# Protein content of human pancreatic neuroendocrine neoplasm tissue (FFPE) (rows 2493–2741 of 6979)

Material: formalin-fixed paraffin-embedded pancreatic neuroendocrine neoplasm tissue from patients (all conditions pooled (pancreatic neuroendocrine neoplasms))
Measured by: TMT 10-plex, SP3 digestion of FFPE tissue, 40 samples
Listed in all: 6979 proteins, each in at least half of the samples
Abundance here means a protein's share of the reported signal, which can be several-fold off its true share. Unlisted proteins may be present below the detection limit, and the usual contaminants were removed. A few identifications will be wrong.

rank	symbol	abundance (ppm)
2493	CAMK2B	74
2494	SMC4	74
2495	SDSL	74
2496	NDUFA13	74
2497	TBK1	74
2498	ANXA13	74
2499	CARHSP1	74
2500	GRN	74
2501	SEH1L	74
2502	GTF2F1	74
2503	TAOK3	74
2504	H3-3A	74
2505	BUD31	74
2506	PCP4	74
2507	GSK3A	74
2508	FAM120C	74
2509	C1QB	74
2510	MROH1	74
2511	GOLPH3	74
2512	SARG	74
2513	CHCHD6	73
2514	SCAF4	73
2515	TM9SF2	73
2516	DNAJC9	73
2517	LAS1L	73
2518	NDUFAF7	73
2519	LSP1	73
2520	TTC1	73
2521	SCRN2	73
2522	COG2	73
2523	RAP1GDS1	73
2524	VPS28	73
2525	MRPL3	73
2526	OGT	73
2527	ZC2HC1A	73
2528	SLC8A2	73
2529	HSBP1	73
2530	ACOT7	73
2531	PSMB8	73
2532	DNAJC19	73
2533	SEC61B	73
2534	SERINC1	72
2535	RPLP1	72
2536	UAP1	72
2537	SNRPB	72
2538	ACY1	72
2539	SLC16A1	72
2540	PDE12	72
2541	OGA	72
2542	STAG2	72
2543	CNOT3	72
2544	EMC1	72
2545	SNAP29	72
2546	FAM120B	72
2547	BOLA2	72
2548	ATP6V1F	72
2549	FTSJ3	72
2550	NUFIP2	72
2551	SH3GL2	72
2552	ATG3	72
2553	ABHD11	72
2554	ARL6IP4	72
2555	ZRANB2	72
2556	ARL3	72
2557	WASL	72
2558	POLR2C	72
2559	YBX3	71
2560	PIR	71
2561	APPL2	71
2562	WASH2P	71
2563	ARMCX3	71
2564	LGALS4	71
2565	LBR	71
2566	HSPA14	71
2567	ARPC5L	71
2568	VPS25	71
2569	HGD	71
2570	CISD1	71
2571	ATP5MG	71
2572	DAG1	71
2573	RHOC	71
2574	CCDC9	71
2575	MRPL28	71
2576	BAG1	71
2577	CD47	71
2578	ATL1	71
2579	ARSA	71
2580	PSMD7	70
2581	CLEC3B	70
2582	COL5A2	70
2583	AAMDC	70
2584	PPIG	70
2585	PPIL4	70
2586	TUBB6	70
2587	RPS27	70
2588	CFHR1	70
2589	RELA	70
2590	RBM17	70
2591	MFAP1	70
2592	CPOX	70
2593	PHC2	70
2594	ANKMY2	70
2595	MKI67	70
2596	DTYMK	70
2597	GLRX	70
2598	TOR1AIP2	70
2599	MRPL44	70
2600	ACP1	70
2601	RENBP	70
2602	PTCD3	69
2603	PHKB	69
2604	NXF1	69
2605	RAB8A	69
2606	RAD23A	69
2607	EXOC1	69
2608	FKBP7	69
2609	IDH3G	69
2610	SMARCA1	69
2611	ZC3H15	69
2612	ARHGAP17	69
2613	GPRIN3	69
2614	GLYR1	69
2615	EHHADH	69
2616	PPHLN1	69
2617	ACSL4	69
2618	ZC3H13	69
2619	DPYSL5	69
2620	MAN2C1	69
2621	KPNA1	68
2622	BAG3	68
2623	MOB4	68
2624	NUP50	68
2625	SIPA1L1	68
2626	RALGAPB	68
2627	LRRFIP2	68
2628	GALT	68
2629	PELP1	68
2630	BAG2	68
2631	MANF	68
2632	ASCC3	68
2633	XIRP1	68
2634	CCN2	68
2635	PTER	68
2636	IPO4	68
2637	PCM1	68
2638	PGLYRP2	67
2639	YY1	67
2640	CD163	67
2641	SAA4	67
2642	GATD1	67
2643	ELMO2	67
2644	DFFA	67
2645	RP2	67
2646	FAAH	67
2647	AP1S1	67
2648	DSC2	67
2649	SCYL1	67
2650	SCO1	67
2651	ZPR1	67
2652	MRPL9	67
2653	AGAP3	67
2654	IGKV4-1	67
2655	GNPDA1	67
2656	CPB1	67
2657	NECAP2	67
2658	ARRB1	67
2659	SMARCB1	67
2660	MCM7	66
2661	TMT1A	66
2662	VCPIP1	66
2663	RHOG	66
2664	CARMIL1	66
2665	CAPZA2	66
2666	NUP107	66
2667	SERPING1	66
2668	UBR5	66
2669	ADO	66
2670	BCL2L13	66
2671	IPO11	66
2672	FAM114A2	66
2673	KDM1A	66
2674	PKP2	66
2675	GGH	66
2676	DERA	66
2677	CMTM6	66
2678	DIS3	66
2679	PQBP1	66
2680	ACSF3	66
2681	NDUFB5	66
2682	NDUFB9	66
2683	UMPS	66
2684	DHX38	66
2685	RAB35	66
2686	TMEM205	66
2687	PLRG1	66
2688	AMPH	65
2689	ARMT1	65
2690	TOMM20	65
2691	BLVRA	65
2692	UTP14A	65
2693	FAHD2A	65
2694	MON2	65
2695	USP8	65
2696	ACTR1B	65
2697	PFDN5	65
2698	NCBP1	65
2699	NME1	65
2700	CCDC50	65
2701	MRPL46	65
2702	SNX3	65
2703	RABGAP1	65
2704	CACYBP	65
2705	DGLUCY	65
2706	KPNA2	65
2707	CES1	65
2708	POLR2E	65
2709	ECM1	65
2710	XPC	65
2711	PCK1	65
2712	ERI3	65
2713	TAPBPL	64
2714	ITGB4	64
2715	MCM5	64
2716	DDX41	64
2717	CDV3	64
2718	CEP170B	64
2719	CDH17	64
2720	ODR4	64
2721	ITGA7	64
2722	RAE1	64
2723	CZIB	64
2724	DRG2	64
2725	THBS4	64
2726	RBKS	64
2727	VTI1B	64
2728	ARPIN	64
2729	IRF2BPL	64
2730	NFKB1	64
2731	NRDC	64
2732	GALM	64
2733	PTPRF	64
2734	LRRC57	64
2735	SNRPD3	64
2736	MFAP5	64
2737	SMAP2	64
2738	CAMK2G	64
2739	UBE3A	64
2740	ANPEP	64
2741	WBP2	64